Title: TCDM_08245 Prolyl endopeptidase in Trypanosoma cruzi [V5B860]

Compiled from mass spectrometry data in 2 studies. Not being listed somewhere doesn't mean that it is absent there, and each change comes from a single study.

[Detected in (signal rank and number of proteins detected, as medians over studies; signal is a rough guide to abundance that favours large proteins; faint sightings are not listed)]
- cultured cells (Trypanosoma cruzi with Rattus norvegicus) [no. 280 of 3100 (1 study)]
- cultured cells [no. 310 of 3400 (2 studies, 230 to 390)]

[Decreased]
- metacyclic trypomastigotes vs epimastigotes [Trypanosoma cruzi Sylvio X10 metacyclic trypomastigotes purified from culture vs Trypanosoma cruzi Sylvio X10 epimastigotes from axenic culture]: 1.3-fold (n=4)